## Small-molecule profile of post-mortem liver from human infants under one year of age (rows 1–294 of 588)

Liver tissue was taken at autopsy, within 24 hours of death, from infants younger than one year. They had no clinical diagnosis or medication affecting the liver, and the tissue was snap-frozen. The samples belong to a study of how the liver metabolome develops from birth to adolescence, undertaken to inform drug dosing in children. Extracts were profiled by untargeted liquid chromatography–mass spectrometry.

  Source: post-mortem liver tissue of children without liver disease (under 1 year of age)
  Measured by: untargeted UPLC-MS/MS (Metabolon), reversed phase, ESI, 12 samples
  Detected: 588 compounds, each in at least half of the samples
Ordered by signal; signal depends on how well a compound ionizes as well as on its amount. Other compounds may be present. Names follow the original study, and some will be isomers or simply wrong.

FA 18:1; Palmitic acid; Linoleic acid: detected in 11 of 12; Histidine; Stearic acid; Phenylalanine; Glutamic acid; Leucine; Lysine; Glycerophosphocholine; Ornithine; Proline; Isoleucine; FA 20:4; Carnitine.
Methionine; Valine; Glutamine; Creatine; Palmitoleic acid; Alanine; Threonine; Betaine; Tryptophan; Choline; PC 16:0/18:2; PC 16:0/18:1; Asparagine; Myristic acid; Linolenic acid.
Serine; PC 18:0/18:2 (tentative); Phosphate; Nicotinamide; Malic acid; PC 16:0_20:4; Tyrosine; Glycine; DHA; Phosphocholine; Aspartic acid; FA 20:3; GABA; Lactic acid; Glucose.
PC 18:0/20:4; PE 18:0/20:4; ADMA or SDMA; Cystine; FA 20:2; DG 18:1_18:2; FA 22:5; Uric acid; PE 18:0/18:2 (tentative); FA 20:1; FA 12:0; 2-Aminobutyric acid; FA 22:4; DG 16:0_18:2 (tentative); beta-Alanine.
Creatinine; Cer 18:1;O2/16:0; MG 18:1; PE 16:0/18:2; MG 16:0; PC 18:0/18:1; Deoxycarnitine; CAR 2:0; SM 34:1;O2; Xanthine; Arginine; PE 16:0/20:4 (tentative); FA 17:0; PC 18:1/18:2 (tentative); Cholesterol.
PC 16:0/16:0; LPC 16:0; Cystathionine; PC 16:0/16:1 (tentative); EPA; SM 42:2;O2 (tentative); Uracil; LPE 18:0; SM 18:1;O2/22:0 (tentative); Methionine sulfoxide; LPE 16:0; PE 16:0/18:1; FA 14:1; Gluconic acid; Pipecolic acid.
CAR 3:0; FA 17:1; Mead acid; Cysteine; PE 18:1/18:2 (tentative); SM 18:1;O2/18:0; Kynurenine; 3-Aminoisobutyric acid; PC 18:1_18:1 (tentative); trans-4-Hydroxyproline; LPC 18:0; PC 18:2/18:2; Fumaric acid; Pyroglutamic acid; Retinol.
Pyridoxamine; Sphingosine; PE 18:0/18:1; N-Acetylmannosamine; Uridine; Glyceric acid; 2-Oxoglutaric acid; SM 38:1;O2 (tentative); Methylmalonic acid; 13-HODE or 9-HODE; Arabonic acid or Xylonic acid; Glycerophosphoethanolamine; PS 18:0/20:4; 2-Aminoadipic acid; N6,N6,N6-Trimethyllysine.
Urea; FA 20:0; PC 16:0_18:3 (tentative); MG 18:2; SM 18:1;O2/23:0 (tentative); Maleic acid; Gulonic acid (tentative); Dimethylglycine; FA 19:1; Erythronic acid (tentative); Glycerol; CAR 18:1; Mannitol or Sorbitol; FA 22:1; 15-Methylpalmitic acid.
LPE 18:1; PS 18:0_18:2; LPI 18:0; Ribonic acid; 1-Methylhistidine; Nicotinamide riboside; PE P-16:0/20:4 (tentative); 1-Methyladenosine; PC 16:1/18:2 (tentative): detected in 11 of 12; Pyridoxal; 1-Methylnicotinamide; Citrulline; PC 18:2/20:4 (tentative); N-Monomethylarginine; PE P-18:0/20:4 (tentative).
LPC 18:1; CAR 18:2 (tentative); Phosphoethanolamine; alpha-Tocopherol; Taurine; CAR 16:0; SM 40:2;O2 (tentative); SM 42:3;O2 (tentative); PC 16:0/18:0; Pyroglutamine (tentative); DG 16:1_18:1 (tentative): detected in 11 of 12; Threonic acid; Stearidonic acid; PE 18:1_18:1; Taurocholic acid.
Glycocholic acid; N-Acetylserine; Cer 18:0;O2/16:0; SM 18:0;O2/16:0 (tentative); Glycochenodeoxycholic acid; LPC 18:2; Hypotaurine; Phenylacetylglutamine; Guanidoacetic acid; Spermidine; SM 32:1;O2 (tentative); CAR 18:0; 2-Hydroxyglutaric acid; Taurochenodeoxycholic acid; Riboflavin.
Heme: detected in 9 of 12; Putrescine; S-Methylcysteine; SM 39:1;O2 (tentative); LPE 18:0 (tentative); trans-Urocanic acid; Maltotriose; myo-Inositol; LPE 18:2 (tentative); CAR 6:0;DC; 3-(Cystein-S-yl)acetaminophen (tentative): detected in 8 of 12; Phe-Gly; FA 22:2; 5-HETE; Succinylcarnitine.
LPS 18:0 (tentative); FA 10:0; Sphinganine; gamma-Glutamylvaline: detected in 11 of 12; gamma-Carboxyglutamic acid; Lanthionine; Guanidinosuccinic acid; N6-Succinyladenosine; Pro-Hyp-Pro: detected in 11 of 12; Imidazolelactic acid; FA 12:1; 4-Pyridoxic acid; 12-Hydroxyoleic acid; FA 19:0; 4-Methyl-2-oxopentanoic acid.
3-Hydroxybutyrylcarnitine; gamma-Glutamylleucine; 3'-CMP; Hippuric acid; Pseudouridine; MG 14:0; LacCer 18:1;O2/16:0; Palmitoyl ethanolamide; Cysteinylglycine; Glutarylcarnitine; Glycerol 3-phosphate; Glutamic acid gamma-methyl ester; PE P-16:0/18:1 (tentative); FA 22:3: detected in 10 of 12; Prolylglycine.
SM 41:2;O2 (tentative); gamma-Glutamyl-epsilon-lysine; Sarcosine; Isobutyrylcarnitine: detected in 10 of 12; 2-Hydroxybutyric acid or 2-Hydroxyisobutyric acid; 1-Methylimidazoleacetic acid; gamma-Glutamylhistidine; N-Methylpipecolic acid; CAR 5:0; Ergothioneine; Oleoyl ethanolamide; SM 35:1;O2; Stachydrine; 5-Hydroxylysine; Inosine.
LPG 16:0 (tentative); LPI 16:0 (tentative): detected in 11 of 12; Thiamine; LPE 20:4 (tentative); N2,N2-Dimethylguanosine; PC P-16:0/16:0 (tentative); 3-Hydroxyisovalerylcarnitine; SM 34:2;O2 (tentative); Formiminoglutamic acid: detected in 11 of 12; Hypoxanthine; 2-Hydroxypalmitic acid: detected in 10 of 12; Stearoyl ethanolamide; Inositol 1-phosphate; Glycylleucine; Trigonelline.
MG 16:1 (tentative): detected in 11 of 12; Mannose; Adenine; SM 34:1;O2 (tentative); MG 20:4; Galactonic acid; Anthranilic acid; PC P-16:0/20:4 (tentative); Argininosuccinic acid; LPI 20:4 (tentative); gamma-Glutamylisoleucine (tentative); Arabitol or Xylitol; 3-Methylglutarylcarnitine; N1-Methyl-2-pyridone-5-carboxamide; 3-Methyladipoylcarnitine.
Glycerophosphoglycerol; 5-Methylcytidine; Maltose: detected in 11 of 12; Phytosphingosine; C-Glycosyltryptophan: detected in 10 of 12; 9,10-DiHOME; 8,9-DiHETrE; Adenosine; LPC 20:4 (tentative); Betaine aldehyde; SM 36:2;O2; HexCer 18:1;O2/16:0; N-Acetylhistidine; 4-Hydroxyphenylpyruvic acid; 5,6-DiHETrE.
PE P-18:0/18:1; gamma-Glutamylglycine; Maltotetraose; Isoleucylglycine; 3-Hydroxy-3-methylglutaric acid; Allantoin; LPS 18:2 (tentative): detected in 11 of 12; PI 18:0/20:4; 12,13-DiHOME.

Free long-chain fatty acids (an 18:1 fatty acid, palmitate and linoleate) lead the list, followed by free amino acids, glycerophosphocholine, carnitine and creatine. Free fatty acids and amino acids can rise after death through lipolysis and proteolysis, and signal intensity depends on how readily each compound ionizes, so ranks across chemical classes are only approximate. Acetaminophen and a few other drug-derived compounds detected further down probably reflect treatment before death.